## Homo sapiens DSG3 – Desmoglein-3

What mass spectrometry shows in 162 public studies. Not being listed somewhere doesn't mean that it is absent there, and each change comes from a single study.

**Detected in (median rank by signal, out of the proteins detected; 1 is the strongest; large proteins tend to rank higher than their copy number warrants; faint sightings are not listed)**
* organotypic epidermis	#86 of 6700 (1 study)
* esophageal epithelium	#79 of 2500 (1 study)
* esophagus	#84 of 2800 (6 studies, 25 to 1000)
* skin organoid epidermis	#150 of 7100 (1 study)
* vagina (microbial community with Homo sapiens)	#53 of 520 (1 study)
* uterine fluid	#120 of 2400 (1 study)
* gingiva	#100 of 1400 (1 study)
* cervix	#61 of 460 (1 study)
* saliva (microbial community with Homo sapiens)	#120 of 1200 (2 studies, 110 to 130)
* oral squamous cell carcinoma	#230 of 4600 (1 study)
* epidermis of skin equivalent	#230 of 3700 (1 study)
* skin dermal-epidermal junction	#120 of 920 (1 study)
* head and neck squamous cell carcinoma tumor	#410 of 9200 (1 study)
* saliva	#99 of 520 (17 studies, middle half 74 to 140)
* bronchial epithelial cells (Homo sapiens with Severe acute respiratory syndrome coronavirus 2)	#340 of 5400 (1 study)
* bronchial epithelial cells (Homo sapiens with Severe acute respiratory syndrome-related coronavirus)	#360 of 5400 (1 study)
* sputum	#220 of 1800 (3 studies, 120 to 280)
* epidermis	#240 of 1900 (5 studies, 74 to 600)
* gingival crevicular fluid (Homo sapiens with microbial community)	#290 of 2500 (1 study)
* oral squamous cell carcinoma tissue	#240 of 1700 (1 study)
* N/TERT-1 keratinocytes	#540 of 6900 (1 study)
* HaCaT cells (Homo sapiens with Human alphaherpesvirus 1)	#500 of 5800 (1 study)
* buccal epithelial cells	#140 of 440 (1 study)
* epidermal keratinocytes	#430 of 2900 (3 studies, 180 to 780)
* tonsil	#520 of 3600 (2 studies, 400 to 650)
* urothelial cells	#850 of 7500 (1 study)
* urothelial cells (Homo sapiens with BK polyomavirus)	#870 of 7500 (1 study)
* bronchial epithelial cells	#630 of 3700 (3 studies, 440 to 1100)
* gingival crevicular fluid	#350 of 880 (1 study)
* urine	#540 of 2000 (5 studies, 360 to 1400)
* HaCaT cells	#660 of 2500 (9 studies, middle half 500 to 1100)
* SCC-25 cells	#760 of 3300 (1 study)
* trophoblast stem cells	#890 of 4400 (1 study)
* craniopharyngioma	#900 of 3600 (1 study)
* tumor interstitial fluid	#730 of 2200 (1 study)
* skin	#900 of 3200 (12 studies, middle half 570 to 1100)
* SCaBER cells	#1200 of 5400 (1 study)
* MCF10A cells	#980 of 3400 (9 studies, middle half 560 to 1600)
* HBEC3-KT cells	#1100 of 4600 (1 study)
* granulosa cells	#1200 of 4600 (2 studies, 1100 to 1300)
* stratum corneum	#1100 of 3500 (1 study)
* amniotic fluid	#790 of 1700 (2 studies, 630 to 960)
* sweat	#590 of 920 (2 studies, 580 to 600)
* OKF6/TERT1 cells	#1300 of 4100 (1 study)
* cardiac organoids	#1700 of 6600 (1 study)
* nasal secretions	#780 of 1400 (1 study)
* VM-Cub-1 cells	#1100 of 2400 (1 study)
* KYSE-270 cells	#2000 of 8300 (1 study)
* cultured breast cell line	#1900 of 6900 (1 study)
* HGEK-16 gingival keratinocytes	#1400 of 3100 (1 study)
* bronchoalveolar lavage fluid	#1100 of 2000 (1 study)
* HGEK-16 gingival keratinocytes (Homo sapiens with Aggregatibacter aphrophilus with Aggregatibacter actinomycetemcomitans)	#1500 of 3300 (1 study)
* HGEK-16 gingival keratinocytes (Homo sapiens with Aggregatibacter aphrophilus)	#1500 of 3300 (1 study)
* keratinocytes	#1800 of 4100 (6 studies, 640 to 2500)
* melanoma	#2200 of 6100 (2 studies, 1300 to 3100)
* dermis	#1500 of 2500 (2 studies, 1400 to 1500)
* HGEK-16 gingival keratinocytes (Homo sapiens with Aggregatibacter actinomycetemcomitans)	#1700 of 3300 (1 study)
* fibroblasts	#2100 of 4700 (2 studies, 1200 to 3000)
* colon organoids	#2800 of 7500 (1 study)
* pancreatic duct-like organoids	#2500 of 5200 (2 studies, 1800 to 3100)
* breast tumor	#2600 of 4100 (1 study)
* nasal epithelium ALI culture (Homo sapiens with Severe acute respiratory syndrome coronavirus 2)	#2600 of 4300 (1 study)
* enteroids	#3300 of 6300 (1 study)
* intestinal epithelial cell monolayers	#3100 of 5500 (1 study)
* jejunal enteroids	#3500 of 6700 (1 study)
* placenta barrier model	#3700 of 7200 (1 study)
* nasal epithelium ALI culture	#2900 of 4300 (1 study)
* urinary bladder	#3100 of 4600 (1 study)
* N/TERT keratinocytes	#3300 of 4700 (1 study)
* NCI-H292 cells	#3700 of 6000 (1 study)
* choroid plexus organoids	#3800 of 6300 (1 study)
* A431 cells	#3900 of 6200 (2 studies, 2500 to 5400)
* KM12 cells	#4600 of 6700 (1 study)
* metastatic pancreatic ductal adenocarcinoma tumor	#4800 of 7000 (1 study)
* Huh7 cells	#5900 of 10000 (2 studies, 4200 to 7500)

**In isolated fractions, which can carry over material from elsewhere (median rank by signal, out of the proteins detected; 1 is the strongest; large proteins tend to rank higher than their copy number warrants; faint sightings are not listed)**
* HaCaT cells, cell surface	#78 of 1100 (1 study)
* salivary pellicle, pellicle	#68 of 450 (1 study)
* salivary pellicle, 3-min pellicle	#64 of 350 (1 study)
* keratinocytes, integrin adhesion complexes	#150 of 1500 (1 study)
* HaCaT cells, culture medium	#140 of 1200 (2 studies, 98 to 180)
* skin, amyloid fibril extract	#180 of 1900 (1 study)
* skin, soluble ECM extract	#140 of 700 (1 study)
* saliva, extracellular vesicles	#140 of 660 (3 studies, 13 to 170)
* HPDE6-C7 cells, cell-derived extracellular matrix	#160 of 570 (1 study)
* BxPC-3 cells, extracellular vesicles (Homo sapiens with Rattus norvegicus)	#230 of 960 (1 study)
* N/TERT keratinocytes, cell surface	#410 of 2800 (1 study)

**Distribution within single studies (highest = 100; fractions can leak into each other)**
* upper aerodigestive tract cancer cell lines 100, esophagus cancer cell lines 42, biliary tract cancer cell lines 5, bone cancer cell lines 4, down to endometrium cancer cell lines 2
* HCC70 cells 100, HCC1569 cells 32, HCC1937 cells 31, HCC1187 cells 14, down to MCF7 cells 10
* HCC1143 cells 100, HCC38 cells 63, SUM149PT cells 20, BT-20 cells 10, down to MCF7 cells 8
* HCC1599 cells 100, HCC1937 cells 38, HCC2157 cells 18, MDA-MB-468 cells 17, down to BT-549 cells 15
* CAL-33 cells 100, HEK293T cells 9, Jurkat cells 9, SK-N-AS cells 7
* MCF10A cells 100, BT-549 cells 1, MDA-MB-231 cells 1

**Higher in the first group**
* about 26 weeks vs about 20 weeks of gestation — albumin-depleted amniotic fluid from pregnant women — 2.2x (n=7)
* about 31-33 weeks vs about 20 weeks of gestation — albumin-depleted amniotic fluid from pregnant women — 4x (n=7)
* about 31-33 weeks vs about 26 weeks of gestation — albumin-depleted amniotic fluid from pregnant women — 1.8x (n=7)
* term vs second trimester gestation — extracellular vesicles isolated from human amniotic fluid — 4.4x (n=6)
* DRESS vs healthy skin — pan-cytokeratin-positive keratinocytes laser-microdissected from FFPE skin biopsies of people — 1.9x (n=5)
* toxic epidermal necrolysis vs healthy skin — pan-cytokeratin-positive keratinocytes laser-microdissected from FFPE skin biopsies of people — 1.8x (n=5)
* day 1 vs day 0 of neuronal differentiation — H9 human embryonic stem cells differentiating into induced neurons by NGN2 induction — 1.4x (n=2)
* day 2 vs day 0 of neuronal differentiation — H9 human embryonic stem cells differentiating into induced neurons by NGN2 induction — 1.5x (n=2)
* day 4 vs day 0 of neuronal differentiation — H9 human embryonic stem cells differentiating into induced neurons by NGN2 induction — 6.5x (n=2)
* day 6 vs day 0 of neuronal differentiation — H9 human embryonic stem cells differentiating into induced neurons by NGN2 induction — 3.1x (n=2)
* lesional vs non-lesional skin of psoriasis patients — laser-microdissected inner epidermis (excluding stratum corneum) of human skin biopsies — 2.2x (n=8)
* lesional psoriasis skin vs healthy control skin — laser-microdissected inner epidermis (excluding stratum corneum) of human skin biopsies — 3.3x (n=8)
* day 17 of differentiation vs day 0 — human induced pluripotent stem cells differentiated into keratinocytes in culture — quantified only in Day 17 (n=5)
* passage 0 vs day 17 of differentiation — human induced pluripotent stem cells differentiated into keratinocytes in culture — 9.8x (n=5)
* squamous cell carcinoma vs adenocarcinoma — early-stage non-small cell lung cancer tumours — 6.2x (n=32)
* day 59 duct-like organoids vs day 13 pancreatic progenitors — pancreatic cells differentiated in vitro from human embryonic stem cell line HUES8 — 3.9x (n=3)
* 1 month after non-surgical periodontal treatment vs before treatment — saliva of adults with stage III grade C periodontitis — 1.9x (n=10)
* 6 months after non-surgical periodontal treatment vs before treatment — saliva of adults with stage III grade C periodontitis — 1.9x (n=10)
* 2 days after wounding vs 1 day after wounding — full-thickness skin biopsies from leg wounds of healthy older adults — 1.7x (n=14)
* 7 days after wounding vs 1 day after wounding — full-thickness skin biopsies from leg wounds of healthy older adults — 1.8x (n=14)

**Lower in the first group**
* 22Rv1 prostate cancer cells vs benign RWPE-1 cells, both in MEM — human 22Rv1 prostate cancer cells vs human RWPE-1 benign prostate epithelial cells — quantified only in RWPE-1 MEM (n=3)
* BT-549 triple-negative breast cancer cells vs non-tumorigenic MCF-10A cells — human BT-549 breast cancer cells vs human MCF-10A breast epithelial cells — 98x (n=9)
* Barrett's esophagus vs normal esophagus — esophageal biopsies from humans — 34x (n=5)
* apical-out suspension culture vs Matrigel culture, both in differentiation medium for 6 days — human jejunal enteroids derived from adult stem cells — 9.1x (n=4)
* LNCaP prostate cancer cells vs benign RWPE-1 cells, both in MEM — human LNCaP prostate cancer cells vs human RWPE-1 benign prostate epithelial cells — quantified only in RWPE-1 MEM (n=3)
* MDA-MB-231 triple-negative breast cancer cells vs non-tumorigenic MCF-10A cells — human MDA-MB-231 breast cancer cells vs human MCF-10A breast epithelial cells — 100x (n=9)
* PC3 prostate cancer cells vs benign RWPE-1 cells, both in MEM — human PC3 prostate cancer cells vs human RWPE-1 benign prostate epithelial cells — quantified only in RWPE-1 MEM (n=3)
* TBXT-inhibiting DARPin D4 vs control DARPin E3_5, both with non-targeting sgRNA — human UM-Chor1 chordoma cells expressing Cas9 — 2.1x (n=3)

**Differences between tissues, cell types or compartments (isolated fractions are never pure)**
* cultured fibroblasts vs cultured keratinocytes — Homo sapiens — quantified only in keratinocytes (n=5)
* PC3 vs 22RV1 cells, both vehicle controls in full medium — Homo sapiens — 3.2x higher (n=2)
* SCC-25 cells vs HSC-6 cells — Homo sapiens — quantified only in SCC-25 (n=3)

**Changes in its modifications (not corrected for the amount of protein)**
* S771 phosphorylation (P32926): MRTX1257 (72 h) vs DMSO — human SW837 colorectal cancer cells — 2.1x higher (n=4)
* S985 phosphorylation (P32926): 10% serum (10 min) vs untreated — human HaCaT cells — 1.8x lower (n=4)